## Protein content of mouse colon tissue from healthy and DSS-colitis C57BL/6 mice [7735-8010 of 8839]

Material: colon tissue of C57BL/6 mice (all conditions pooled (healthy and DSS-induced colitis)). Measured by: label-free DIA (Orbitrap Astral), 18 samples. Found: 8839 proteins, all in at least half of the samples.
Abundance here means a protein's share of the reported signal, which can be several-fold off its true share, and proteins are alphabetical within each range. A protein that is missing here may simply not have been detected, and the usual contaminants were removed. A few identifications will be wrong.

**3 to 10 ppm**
gene name	accession	protein
Abca1	P41233	Phospholipid-transporting ATPase ABCA1
Abo	P38649	Histo-blood group ABO system transferase
Adck2	Q6NSR3	Uncharacterized aarF domain-containing protein kinase 2
Airim	Q499E6	AFG2-interacting ribosome maturation factor
Ak6	Q8VCP8	Adenylate kinase isoenzyme 6
Akap8l	Q9R0L7	A-kinase anchor protein 8-like
Apbb2	Q9DBR4	Amyloid beta precursor protein binding family B member 2
Aqp11	Q8BHH1	Aquaporin-11
Arel1	Q8CHG5	Apoptosis-resistant E3 ubiquitin protein ligase 1
Arl14ep	Q8BIX3	ARL14 effector protein
Arnt	P53762	Aryl hydrocarbon receptor nuclear translocator
Atn1	O35126	Atrophin-1
Atp10b	B1AWN4	Phospholipid-transporting ATPase VB
Atr	Q9JKK8	Serine/threonine-protein kinase ATR
Atxn1l	P0C7T6	Ataxin-1-like
B3gnt5	Q8BGY6	Lactosylceramide 1,3-N-acetyl-beta-D-glucosaminyltransferase
Baz2b	A2AUY4	Bromodomain adjacent to zinc finger domain protein 2B
Bloc1s5	Q8R015	Biogenesis of lysosome-related organelles complex 1 subunit 5
Bltp3b	A2RSJ4	Bridge-like lipid transfer protein family member 3B
Borcs7	Q9CRC6	BLOC-1-related complex subunit 7
Btk	P35991	Tyrosine-protein kinase BTK
C2	P21180	Complement C2
Ca14	Q9WVT6	Carbonic anhydrase 14
Cadps	Q80TJ1	Calcium-dependent secretion activator 1
Camkk2	Q8C078	Calcium/calmodulin-dependent protein kinase kinase 2
Card11	Q8CIS0	Caspase recruitment domain-containing protein 11
Ccl9	P51670	C-C motif chemokine 9
Ccn2	P29268	CCN family member 2
Ccnd2	P30280	G1/S-specific cyclin-D2
Cd84	Q18PI6	SLAM family member 5
Cdadc1	Q8BMD5	Cytidine and dCMP deaminase domain-containing protein 1
Cdk10	Q3UMM4	Cyclin-dependent kinase 10
Cfap36	Q8C6E0	Cilia- and flagella-associated protein 36
Cfap410	Q8C6G1	Cilia- and flagella-associated protein 410
Chaf1a	Q9QWF0	Chromatin assembly factor 1 subunit A
Chd7	A2AJK6	Chromodomain-helicase-DNA-binding protein 7
Clasrp	Q8CFC7	CLK4-associating serine/arginine rich protein
Clec16a	Q80U30	Protein CLEC16A
Cnnm2	Q3TWN3	Metal transporter CNNM2
Cnot4	Q8BT14	CCR4-NOT transcription complex subunit 4
Cracr2a	Q3UP38	EF-hand calcium-binding domain-containing protein 4B
Crcp	O35427	DNA-directed RNA polymerase III subunit RPC9
Crispld2	Q8BZQ2	Cysteine-rich secretory protein LCCL domain-containing 2
Crls1	Q80ZM8	Cardiolipin synthase (CMP-forming)
Crtc1	Q68ED7	CREB-regulated transcription coactivator 1
Cttnbp2	B9EJA2	Cortactin-binding protein 2
Cyth3	O08967	Cytohesin-3
Dap	Q91XC8	Death-associated protein 1
Dapk1	Q80YE7	Death-associated protein kinase 1
Dchs1	E9PVD3	Protocadherin-16
Dcp2	Q9CYC6	m7GpppN-mRNA hydrolase
Ddx10	Q80Y44	Probable ATP-dependent RNA helicase DDX10
Ddx51	Q6P9R1	ATP-dependent RNA helicase DDX51
Dennd3	A2RT67	DENN domain-containing protein 3
Dennd5b	A2RSQ0	DENN domain-containing protein 5B
Derpc	P0CG14	Decreased expression in renal and prostate cancer protein
Dhps	Q3TXU5	Deoxyhypusine synthase
Dipk1a	Q9D6I7	Divergent protein kinase domain 1A
Dkk3	Q9QUN9	Dickkopf-related protein 3
Dlgap5	Q8K4R9	Disks large-associated protein 5
Dok2	O70469	Docking protein 2
Dusp14	Q9JLY7	Dual specificity protein phosphatase 14
Eaf1	Q9D4C5	ELL-associated factor 1
Eci3	Q78JN3	Enoyl-CoA delta isomerase 3, peroxisomal
Eef2kmt	Q3UZW7	Protein-lysine N-methyltransferase EEF2KMT
Ehbp1	Q69ZW3	EH domain-binding protein 1
Ercc3	P49135	General transcription and DNA repair factor IIH helicase/translocase subunit XPB
Esf1	Q3V1V3	ESF1 homolog
Ext2	P70428	Exostosin-2
F13b	Q07968	Coagulation factor XIII B chain
F2rl1	P55086	Proteinase-activated receptor 2
Fastkd5	Q7TMV3	FAST kinase domain-containing protein 5, mitochondrial
Fbp1	Q9QXD6	Fructose-1,6-bisphosphatase 1
Fbxo21	Q8VDH1	F-box only protein 21
Fbxo28	Q8BIG4	F-box only protein 28
Fbxo33	Q8VE08	F-box only protein 33
Fbxo38	Q8BMI0	F-box only protein 38
Fchsd2	Q3USJ8	F-BAR and double SH3 domains protein 2
Ferry3	Q91YN0	FERRY endosomal RAB5 effector complex subunit 3
Fgfr2	P21803	Fibroblast growth factor receptor 2
Fgfr4	Q03142	Fibroblast growth factor receptor 4
Fig4	Q91WF7	Polyphosphoinositide phosphatase
Fkrp	Q8CG64	Ribitol 5-phosphate transferase FKRP
Fmnl3	Q6ZPF4	Formin-like protein 3
Fxyd6	Q9D164	FXYD domain-containing ion transport regulator 6
Fyn	P39688	Tyrosine-protein kinase Fyn
Gcfc2	Q8BKT3	Intron Large complex component GCFC2
Gemin6	Q9CX53	Gem-associated protein 6
Gja1	P23242	Gap junction alpha-1 protein
Gnptab	Q69ZN6	N-acetylglucosamine-1-phosphotransferase subunits alpha/beta
Golt1a	Q9DCQ3	Vesicle transport protein GOT1A
Gpn2	Q8VEJ1	GPN-loop GTPase 2
Grb10	Q60760	Growth factor receptor-bound protein 10
Grhl2	Q8K5C0	Grainyhead-like protein 2 homolog
Hace1	Q3U0D9	E3 ubiquitin-protein ligase HACE1
Haus5	Q9D786	HAUS augmin-like complex subunit 5
Haus7	Q8BKT8	HAUS augmin-like complex subunit 7
Haus8	Q99L00	HAUS augmin-like complex subunit 8
Hmgn3	Q9DCB1	High mobility group nucleosome-binding domain-containing protein 3
Hnf1a	P22361	Hepatocyte nuclear factor 1-alpha
Hnf4g	Q9WUU6	Hepatocyte nuclear factor 4-gamma
Homer1	Q9Z2Y3	Homer protein homolog 1
Homer3	Q99JP6	Homer protein homolog 3
Ibtk	Q6ZPR6	Inhibitor of Bruton tyrosine kinase
Id1	P20067	DNA-binding protein inhibitor ID-1
Igdcc4	Q9EQS9	Immunoglobulin superfamily DCC subclass member 4
Igfbp4	P47879	Insulin-like growth factor-binding protein 4
Ighmbp2	P40694	DNA-binding protein SMUBP-2
Irak2	Q8CFA1	Interleukin-1 receptor-associated kinase-like 2
Irf5	P56477	Interferon regulatory factor 5
Jak2	Q62120	Tyrosine-protein kinase JAK2
Kansl1	Q80TG1	KAT8 regulatory NSL complex subunit 1
Kdm1b	Q8CIG3	Lysine-specific histone demethylase 1B
Kdm4a	Q8BW72	Lysine-specific demethylase 4A
Kif22	Q3V300	Kinesin-like protein KIF22
Kif23	E9Q5G3	Kinesin-like protein KIF23
Klf13	Q9JJZ6	Krueppel-like factor 13
Klhl18	E9Q4F2	Kelch-like protein 18
Kmt5c	Q6Q783	Histone-lysine N-methyltransferase KMT5C
Lats1	Q8BYR2	Serine/threonine-protein kinase LATS1
Lck	P06240	Proto-oncogene tyrosine-protein kinase LCK
Lcor	Q6ZPI3	Ligand-dependent corepressor
Lix1l	Q8BQ89	LIX1-like protein
Lmtk2	Q3TYD6	Serine/threonine-protein kinase LMTK2
Lpl	P11152	Lipoprotein lipase
Lpxn	Q99N69	Leupaxin
Lrp5	Q91VN0	Low-density lipoprotein receptor-related protein 5
Lrp6	O88572	Low-density lipoprotein receptor-related protein 6
Lrrc26	Q91W20	Leucine-rich repeat-containing protein 26
Mafk	Q61827	Transcription factor MafK
Mapkapk5	O54992	MAP kinase-activated protein kinase 5
Mbl2	P41317	Mannose-binding protein C
Mcrs1	Q99L90	Microspherule protein 1
Mcts2	Q9CQ21	Malignant T-cell-amplified sequence 2
Med6	Q921D4	Mediator of RNA polymerase II transcription subunit 6
Metap1d	Q9CPW9	Methionine aminopeptidase 1D, mitochondrial
Mfsd3	Q5U419	Major facilitator superfamily domain-containing protein 3
Mgp	P19788	Matrix Gla protein
Mical3	Q8CJ19	[F-actin]-monooxygenase MICAL3
Mkrn2	Q9ERV1	E3 ubiquitin-protein ligase makorin-2
Mospd1	Q8VEL0	Motile sperm domain-containing protein 1
Mpg	Q04841	DNA-3-methyladenine glycosylase
Mrgbp	Q9DAT2	MRG/MORF4L-binding protein
Mrm1	Q99J25	rRNA methyltransferase 1, mitochondrial
Mterf2	Q8BKY8	Transcription termination factor 2, mitochondrial
Mthfd2l	D3YZG8	Bifunctional methylenetetrahydrofolate dehydrogenase/cyclohydrolase 2, mitochondrial
Myo7a	P97479	Unconventional myosin-VIIa
Nav1	Q8CH77	Neuron navigator 1
Nedd9	O35177	Enhancer of filamentation 1
Neil1	Q8K4Q6	Endonuclease 8-like 1
Nfatc4	Q8K120	Nuclear factor of activated T-cells, cytoplasmic 4
Ngb	Q9ER97	Neuroglobin
Ninj1	O70131	Ninjurin-1
Nipa1	Q8BHK1	Magnesium transporter NIPA1
Npr1	P18293	Atrial natriuretic peptide receptor 1
Npy	P57774	Pro-neuropeptide Y
Nr2f2	P43135	COUP transcription factor 2
Nr3c2	Q8VII8	Mineralocorticoid receptor
Ntn1	O09118	Netrin-1
Ormdl3	Q9CPZ6	ORM1-like protein 3
Osbpl6	Q8BXR9	Oxysterol-binding protein-related protein 6
Pcbp3	P57722	Poly(rC)-binding protein 3
Pcnt	P48725	Pericentrin
Pdcd2l	Q8C5N5	Programmed cell death protein 2-like
Pde1a	Q61481	Dual specificity calcium/calmodulin-dependent 3',5'-cyclic nucleotide phosphodiesterase 1A
Pde8a	O88502	High affinity cAMP-specific and IBMX-insensitive 3',5'-cyclic phosphodiesterase 8A
Pglyrp2	Q8VCS0	N-acetylmuramoyl-L-alanine amidase
Phldb2	Q8K1N2	Pleckstrin homology-like domain family B member 2
Phlpp2	Q8BXA7	PH domain leucine-rich repeat-containing protein phosphatase 2
Pid1	Q3UBG2	PTB-containing, cubilin and LRP1-interacting protein
Pign	Q9R1S3	GPI ethanolamine phosphate transferase 1
Pip5k1b	P70181	Phosphatidylinositol 4-phosphate 5-kinase type-1 beta
Pla2g7	Q60963	Platelet-activating factor acetylhydrolase
Plcd3	Q8K2J0	1-phosphatidylinositol 4,5-bisphosphate phosphodiesterase delta-3
Plekha8	Q80W71	Pleckstrin homology domain-containing family A member 8
Pnpla7	A2AJ88	Patatin-like phospholipase domain-containing protein 7
Pole	Q9WVF7	DNA polymerase epsilon catalytic subunit A
Polg	P54099	DNA polymerase subunit gamma-1
Polr3h	Q9D2C6	DNA-directed RNA polymerase III subunit RPC8
Pop5	Q9DB28	Ribonuclease P/MRP protein subunit POP5
Porcn	Q9JJJ7	Protein-serine O-palmitoleoyltransferase porcupine
Ppm1e	Q80TL0	Protein phosphatase 1E
Ppp4r3b	Q922R5	Serine/threonine-protein phosphatase 4 regulatory subunit 3B
Prorp	Q8JZY4	Mitochondrial ribonuclease P catalytic subunit
Prpf18	Q8BM39	Pre-mRNA-splicing factor 18
Prss8	Q9ESD1	Prostasin
Pstpip2	Q99M15	Proline-serine-threonine phosphatase-interacting protein 2
Ptpn7	Q8BUM3	Tyrosine-protein phosphatase non-receptor type 7
Q8BGC1	Q8BGC1	UPF0489 protein C5orf22 homolog
Q8R3Y5	Q8R3Y5	Uncharacterized protein C19orf47 homolog
Q9D9H8	Q9D9H8	Mitochondrial protein C2orf69 homolog
Rab17	P35292	Ras-related protein Rab-17
Rai1	Q61818	Retinoic acid-induced protein 1
Rbm12b2	Q66JV4	RNA-binding protein 12B-B
Rell1	Q8K2J7	RELT-like protein 1
Repin1	Q5U4E2	DNA-binding protein REPIN1
Retn	Q99P87	Resistin
Rfx5	Q9JL61	DNA-binding protein Rfx5
Rgs6	Q9Z2H2	Regulator of G-protein signaling 6
Rilpl2	Q99LE1	RILP-like protein 2
Rin2	Q9D684	Ras and Rab interactor 2
Ripk2	P58801	Receptor-interacting serine/threonine-protein kinase 2
Rnpc3	Q3UZ01	RNA-binding region-containing protein 3
Robo1	O89026	Roundabout homolog 1
Rrm2b	Q6PEE3	Ribonucleoside-diphosphate reductase subunit M2 B
Rrn3	B2RS91	RNA polymerase I-specific transcription initiation factor RRN3
Rsbn1	Q80T69	Lysine-specific demethylase 9
Rspry1	Q8BVR6	RING finger and SPRY domain-containing protein 1
Saa4	P31532	Serum amyloid A-4 protein
Sacs	Q9JLC8	Sacsin
Samd4a	Q8CBY1	Protein Smaug homolog 1
Sap30	O88574	Histone deacetylase complex subunit SAP30
Sarg	Q8BI29	Specifically androgen-regulated gene protein
Sc5d	O88822	Lathosterol oxidase
Scube2	Q9JJS0	Signal peptide, CUB and EGF-like domain-containing protein 2
Sema3b	Q62177	Semaphorin-3B
Senp7	Q8BUH8	Sentrin-specific protease 7
Sirt3	Q8R104	NAD-dependent protein deacetylase sirtuin-3
Slc10a7	Q5PT53	Sodium/bile acid cotransporter 7
Slc16a10	Q3U9N9	Monocarboxylate transporter 10
Slc34a1	Q60825	Sodium-dependent phosphate transport protein 2A
Slc43a1	Q8BSM7	Large neutral amino acids transporter small subunit 3
Slc7a14	Q8BXR1	Solute carrier family 7 member 14
Slc7a8	Q9QXW9	Large neutral amino acids transporter small subunit 2
Smarcal1	Q8BJL0	SWI/SNF-related matrix-associated actin-dependent regulator of chromatin subfamily A-like protein 1
Smg6	P61406	Telomerase-binding protein EST1A
Snx8	Q8CFD4	Sorting nexin-8
Sos2	Q02384	Son of sevenless homolog 2
Spata13	Q5DU57	Spermatogenesis-associated protein 13
Spg11	Q3UHA3	Spatacsin
Sphk1	Q8CI15	Sphingosine kinase 1
Sppl2b	Q3TD49	Signal peptide peptidase-like 2B
Srek1ip1	Q4V9W2	Protein SREK1IP1
Ssh1	Q76I79	Protein phosphatase Slingshot homolog 1
Stx2	Q00262	Syntaxin-2
Surf2	P09926	Surfeit locus protein 2
Tab3	Q571K4	TGF-beta-activated kinase 1 and MAP3K7-binding protein 3
Tacc3	Q9JJ11	Transforming acidic coiled-coil-containing protein 3
Taf10	Q8K0H5	Transcription initiation factor TFIID subunit 10
Taf11	Q99JX1	Transcription initiation factor TFIID subunit 11
Taf2	Q8C176	Transcription initiation factor TFIID subunit 2
Taf6l	Q8R2K4	TAF6-like RNA polymerase II p300/CBP-associated factor-associated factor 65 kDa subunit 6L
Tango6	Q8C3S2	Transport and Golgi organization protein 6 homolog
Tank	P70347	TRAF family member-associated NF-kappa-B activator
Tasor	Q69ZR9	Protein TASOR
Tceal5	Q8CCT4	Transcription elongation factor A protein-like 5
Tcf20	Q9EPQ8	Transcription factor 20
Tdp1	Q8BJ37	Tyrosyl-DNA phosphodiesterase 1
Themis3	Q9CU24	Protein THEMIS3
Tmcc2	Q80W04	Transmembrane and coiled-coil domains protein 2
Tmco4	Q91WU4	Transmembrane and coiled-coil domain-containing protein 4
Tmem184a	Q3UFJ6	Transmembrane protein 184A
Tmub2	Q3V209	Transmembrane and ubiquitin-like domain-containing protein 2
Tnfaip3	Q60769	Tumor necrosis factor alpha-induced protein 3
Tnik	P83510	Traf2 and NCK-interacting protein kinase
Tnip2	Q99JG7	TNFAIP3-interacting protein 2
Trpc4ap	Q9JLV2	Short transient receptor potential channel 4-associated protein
Tsc22d3	Q9Z2S7	TSC22 domain family protein 3
Tspyl1	O88852	Testis-specific Y-encoded-like protein 1
Ttl	P38585	Tubulin--tyrosine ligase
Txlng	Q8BHN1	Gamma-taxilin
Ulk3	Q3U3Q1	Serine/threonine-protein kinase ULK3
Unc13d	B2RUP2	Protein unc-13 homolog D
Usp30	Q3UN04	Ubiquitin carboxyl-terminal hydrolase 30
Usp40	Q8BWR4	Ubiquitin carboxyl-terminal hydrolase 40
Uvssa	Q9D479	UV-stimulated scaffold protein A
Vgll4	Q80V24	Transcription cofactor vestigial-like protein 4
Vps37a	Q8CHS8	Vacuolar protein sorting-associated protein 37A
Wdfy2	Q8BUB4	WD repeat and FYVE domain-containing protein 2
Wdr47	Q8CGF6	WD repeat-containing protein 47
Wnt5a	P22725	Protein Wnt-5a
Wwc2	Q6NXJ0	Protein WWC2
Zfyve27	Q3TXX3	Protrudin
Znf280c	Q6P3Y5	Zinc finger protein 280C
Zscan21	Q07231	Zinc finger and SCAN domain-containing protein 21
Zscan26	Q5RJ54	Zinc finger and SCAN domain-containing protein 26